Title: Plasma protein changes at postnatal day 145 in Sprague Dawley rats given estradiol benzoate as neonates

Male Sprague Dawley rats received estradiol benzoate on postnatal days 1, 3 and 5, which leads to chronic non-bacterial inflammation of the prostate later in life. Plasma was collected at postnatal day 145 from these rats and from untreated controls. It was depleted of abundant proteins and compared by label-free mass spectrometry.

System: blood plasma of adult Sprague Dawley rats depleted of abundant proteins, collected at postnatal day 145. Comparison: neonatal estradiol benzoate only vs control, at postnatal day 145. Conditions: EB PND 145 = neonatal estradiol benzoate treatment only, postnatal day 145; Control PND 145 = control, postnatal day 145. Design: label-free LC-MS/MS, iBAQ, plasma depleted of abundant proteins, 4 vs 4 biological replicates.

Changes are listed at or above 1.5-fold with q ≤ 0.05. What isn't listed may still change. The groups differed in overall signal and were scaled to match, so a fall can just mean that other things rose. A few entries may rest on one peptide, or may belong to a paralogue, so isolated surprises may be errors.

Of 302 proteins compared, 10 were higher and 2 lower in “EB PND 145” than in “Control PND 145”.

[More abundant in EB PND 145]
gene or accession	protein name	fold change	consistent replicates
C8b	Complement component C8 beta chain	6.7-fold	4/4
Serpina6	Corticosteroid-binding globulin	3.1-fold	4/4
Gsto1	Glutathione S-transferase omega-1	2.1-fold	4/4
Gsto1	Glutathione S-transferase omega 1, isoform CRA_a	2.1-fold	4/4
G3V9J1	Uncharacterized protein	1.8-fold	4/4
Q9JMK6	TED_complement domain-containing protein	1.8-fold	4/4
Q5FX35	Alpha 2 macroglobulin cardiac isoform	1.8-fold	4/4
LOC297568	Murinoglobulin-1	1.5-fold	4/4
Mug2	Murinoglobulin-2	1.5-fold	4/4
A1i3	Alpha-1-inhibitor 3	1.5-fold	4/4

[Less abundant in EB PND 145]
gene	name	fold change	consistent replicates
Serpina7	Thyroxine-binding globulin	2-fold	4/4
Ahsg	Alpha-2-HS-glycoprotein	1.5-fold	4/4

Several proteinase inhibitors of the alpha-2-macroglobulin family are modestly higher after neonatal estrogen: alpha-1-inhibitor 3, the murinoglobulins and the cardiac alpha-2-macroglobulin isoform. Corticosteroid-binding globulin is also higher and thyroxine-binding globulin lower; the liver makes both carriers, and their levels respond to sex steroids. Glutathione S-transferase omega-1 and the flavin monooxygenase FMO4 are intracellular enzymes, and CTR9 is a nuclear component of the PAF1 transcription complex, so these rows need confirmation in plasma.